== HENMT1 Small RNA 2'-O-methyltransferase, Homo sapiens ==

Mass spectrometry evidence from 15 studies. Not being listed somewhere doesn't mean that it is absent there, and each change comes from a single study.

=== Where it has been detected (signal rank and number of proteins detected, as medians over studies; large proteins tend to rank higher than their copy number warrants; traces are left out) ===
• 2-cell embryo  #1500 of 6100 (1 study)
• germinal vesicle oocytes  #2700 of 6000 (1 study)
• THP-1 cells  #4300 of 6200 (1 study)
• Jurkat cells  #5200 of 8300 (2 studies, 4800 to 5500)
• MCF7 cells  #5100 of 8000 (2 studies, 4400 to 5800)
• SK-MEL-28 cells  #6500 of 11000 (1 study)
• lymphoma cell lines  #5900 of 9100 (1 study)
• U2OS cells  #5800 of 8700 (1 study)
• HCT116 cells  #6600 of 11000 (1 study)

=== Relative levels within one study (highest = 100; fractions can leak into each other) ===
• LCC2 cells 100, HCC1937 cells 86, MCF7 cells 75, HCC70 cells 73, down to HCC1187 cells 34
• BT-20 cells 100, HCC38 cells 91, MCF7 cells 71, MDA-MB-157 cells 68, down to T47D cells 20
• HCC2157 cells 100, HCC1599 cells 76, HCC1937 cells 54, BT-549 cells 53, down to MDA-MB-453 cells 29
• PEER cells 100, BE-13 cells 88, A3 cells 81, MOLT-3 cells 76, down to 697 cells 13

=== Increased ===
• DOT1L inhibitor plus EZH2 inhibitor vs DMSO, in human OCI-Ly18 diffuse large B cell lymphoma cells: 1.6-fold (n=4)

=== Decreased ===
• erdafitinib-resistant vs parental, in human JMSU1 bladder cancer cells: 2-fold (n=3)
• long-term estrogen-deprived (LTED) vs parental, both serum-starved and unstimulated, in human MCF7 breast cancer cells: 2.4-fold (n=3)
• tamoxifen-resistant (TAMR) vs parental, both serum-starved and unstimulated, in human MCF7 breast cancer cells: quantified only in parental 0 min (n=3)
• prostratin vs untreated, in human U1 promonocytic cells latently infected with HIV-1: 1.5-fold (n=3)
• DON vs untreated, in human U1 promonocytic cells latently infected with HIV-1: 1.5-fold (n=3)
• DON plus prostratin vs untreated, in human U1 promonocytic cells latently infected with HIV-1: 1.5-fold (n=3)
• DON plus prostratin vs untreated, in human U937 promonocytic cells: 1.6-fold (n=3)